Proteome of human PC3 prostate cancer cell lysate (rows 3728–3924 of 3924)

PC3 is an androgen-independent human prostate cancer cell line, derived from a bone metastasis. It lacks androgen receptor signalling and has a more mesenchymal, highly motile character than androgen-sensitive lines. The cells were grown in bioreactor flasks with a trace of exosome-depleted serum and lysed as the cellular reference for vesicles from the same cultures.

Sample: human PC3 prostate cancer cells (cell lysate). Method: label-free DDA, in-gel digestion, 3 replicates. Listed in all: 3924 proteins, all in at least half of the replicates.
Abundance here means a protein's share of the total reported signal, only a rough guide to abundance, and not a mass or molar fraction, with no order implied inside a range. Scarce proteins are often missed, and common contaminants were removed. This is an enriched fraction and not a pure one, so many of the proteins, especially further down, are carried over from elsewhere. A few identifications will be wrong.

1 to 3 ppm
gene_name	known_location
ANK2	cytoplasm and cytoskeleton
ARHGAP6	cytoplasm
ATM	nucleus and cytoplasmic vesicle
AUH	mitochondrion
BCKDK	mitochondrion
C1RL	secreted
C3orf38	
C6orf89	Golgi and midbody
CCDC124	cytoplasm and cytoskeleton
CCDC43	
CDK17	
CHLSN	secreted
CYB561	cytoplasmic vesicle and secretory vesicle
DBI	endoplasmic reticulum and Golgi
DCUN1D5	nucleus and cytoplasm
DDX51	nucleus and nucleolus
DHRS13	secreted
ECHDC3	mitochondrion
ELOA	nucleus
EMC4	endoplasmic reticulum
FAM114A2	
FAM210A	membrane and mitochondrion
FBXO3	nucleus
FHOD1	cytoplasm and cytoskeleton
GALNT3	Golgi
GDF15	secreted
GIT1	cytoplasm and synapse
GLB1L2	secreted
GLTP	cytoplasm
GOLPH3L	Golgi
GRAMD1A	endoplasmic reticulum and cell membrane
HDAC6	cytoplasm and cytoskeleton
HOOK2	cytoplasm and cytoskeleton
KRAS	cell membrane and endomembrane system
LPIN3	nucleus
MFF	mitochondrion and peroxisome
MGMT	nucleus
MMAB	mitochondrion
MRM3	mitochondrion
MRPL17	mitochondrion
NOA1	mitochondrion
NOTCH3	cell membrane and nucleus
PCDHGB1	cell membrane
PIGO	endoplasmic reticulum
POLD3	cytoplasm and nucleus
PPFIA1	cytoplasm and cell cortex
PPWD1	nucleus
PQBP1	nucleus and cytoplasmic granule
PTPN14	cytoplasm and cytoskeleton
PYM1	cytoplasm and nucleus
RARS2	mitochondrion
RPL22L1	
RPP40	nucleus and nucleolus
SF3A2	nucleus
SHC1	cytoplasm and cell junction
SLC6A8	cell membrane and apical cell membrane
SREBF1	endoplasmic reticulum and Golgi
SULT1A1	cytoplasm
TBC1D13	membrane and cytoplasm
TIMM17A	mitochondrion
TMEM9	lysosome and late endosome membrane
TRIM4	cytoplasm
UBP1	nucleus
UCKL1	cytoplasm and nucleus
VASN	membrane and secreted
WARS2	mitochondrion
YBX3	cytoplasm and nucleus
ZBTB10	nucleus
ZNHIT2	

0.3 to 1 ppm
gene_name	known_location
AADAT	mitochondrion
ACAD8	mitochondrion
ACE	cell membrane and cytoplasm
ADGRG6	cell membrane
AKT2	cytoplasm and nucleus
ANAPC4	nucleus
ANKLE2	endoplasmic reticulum
ASL	
ASPSCR1	endomembrane system and endoplasmic reticulum
ATPAF2	mitochondrion
ATRX	nucleus and chromosome
B4GALT5	Golgi
BDH2	cytoplasm
BNIP1	endoplasmic reticulum and mitochondrion
C7orf25	
CARD19	nucleus and endoplasmic reticulum
CASTOR2	cytoplasm and cytosol
CCDC86	nucleus and chromosome
CCNB1	cytoplasm and nucleus
CIRBP	nucleus and nucleoplasm
COMTD1	membrane
DAG1	secreted and extracellular space
DERA	cytoplasm and cytoplasmic granule
DFFB	cytoplasm and nucleus
DHX8	nucleus
DSG4	cell membrane and cell junction
ECD	cytoplasm and nucleus
EFR3A	cell membrane and cytoplasm
ELP4	cytoplasm and nucleus
ENGASE	cytoplasm and cytosol
ENPP2	secreted
GCFC2	nucleus and nucleoplasm
GNPTG	secreted and Golgi
GOLGA5	Golgi
GOLIM4	Golgi and endosome membrane
GPCPD1	cytoplasm and cytosol
HDAC2	nucleus and cytoplasm
HLCS	cytoplasm and mitochondrion
HOGA1	mitochondrion
HS6ST2	membrane
HSP90AA4P	cytoplasm
IMPACT	cytoplasm
KATNB1	cytoplasm and cytoskeleton
KDM6A	nucleus
LAD1	secreted and extracellular space
LPP	nucleus and cytoplasm
MCCC1	mitochondrion
MECR	mitochondrion and cytoplasm
MICAL3	cytoplasm and cell cortex
MMACHC	cytoplasm and cytosol
MORF4L1	nucleus
MPG	cytoplasm and mitochondrion
MSH3	
MTMR6	cytoplasm and endoplasmic reticulum
NAXD	mitochondrion
NCOA2	nucleus
NDUFAF2	mitochondrion
NDUFAF6	mitochondrion and cytoplasm
NDUFB5	mitochondrion
NOB1	nucleus
NUDT16L1	nucleus
NUF2	nucleus and chromosome
OSBPL5	endoplasmic reticulum
PACC1	cell membrane
PARVB	cell junction and focal adhesion
PATJ	cell junction and tight junction
PHKG2	
PLEK	
PLPP1	cell membrane and apical cell membrane
POLA1	nucleus and cytoplasm
POMK	endoplasmic reticulum
PPFIA2	cytoplasm and cell surface
PPP1R21	early endosome
PRMT7	cytoplasm and cytosol
PRRC2B	
PTCD1	mitochondrion
PTK2B	cytoplasm and perinuclear region
PTPRA	cell membrane and cell junction
RANBP10	cytoplasm and cytosol
RBFOX2	nucleus and cytoplasm
RBM17	nucleus
RBM47	nucleus and cytoplasm
RBMXL1	nucleus
RNASE4	secreted
SCAF1	nucleus
SEPTIN3	cytoplasm and cytoskeleton
SH3GLB2	cytoplasm
SMARCAD1	nucleus and chromosome
SMPDL3A	secreted
SNAP29	cytoplasm and Golgi
SPINT1	secreted and cytoplasm
SPINT2	cell membrane and cytoplasm
STARD7	mitochondrion
TBC1D1	nucleus
TBC1D10B	cytoplasm and cell membrane
TERF2IP	nucleus and cytoplasm
TGFBR3	cell membrane and secreted
TGOLN2	cell membrane and Golgi
TMEM201	nucleus and cytoplasm
TRIM21	cytoplasm and cytoplasmic vesicle
TRIM3	cytoplasm and early endosome
TUBGCP3	cytoplasm and cytoskeleton
UBE3B	postsynaptic density
USP22	nucleus and cytoplasm
USP25	cytoplasm and nucleus
USP4	cytoplasm and nucleus
VANGL1	cell membrane
VMA12	cytoplasmic vesicle and copi-coated vesicle membrane
VPS37B	late endosome membrane
WDR13	nucleus
WWP1	cytoplasm and cell membrane
YOD1	cytoplasm
YRDC	cytoplasm and mitochondrion
ZNF326	nucleus

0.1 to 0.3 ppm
gene	known_location
C1QTNF3	secreted
DEFA1	secreted
GAK	cytoplasm and perinuclear region
GATB	mitochondrion
IK	nucleus and nucleoplasm
KIF3A	cytoplasm and cytoskeleton
LAGE3	cytoplasm and nucleus
LTV1	cytoplasm
NDOR1	cytoplasm and perinuclear region
PRELID3B	
SPECC1L	cytoplasm and cytoskeleton
STAM	cytoplasm and early endosome membrane
STMN1	cytoplasm and cytoskeleton
TUT1	nucleus and nucleolus